SEPTIN9 Septin-type G domain-containing protein, Felis catus

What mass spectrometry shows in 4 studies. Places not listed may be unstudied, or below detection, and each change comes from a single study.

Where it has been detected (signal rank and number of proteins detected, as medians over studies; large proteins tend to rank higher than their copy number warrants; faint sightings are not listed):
* brain | no. 310 of 1300 (1 study)
* renal medulla | no. 740 of 2400 (1 study)
* renal cortex | no. 1100 of 2600 (1 study)
* connective tissue | no. 1200 of 1800 (1 study)
* oocytes | no. 1800 of 3200 (1 study)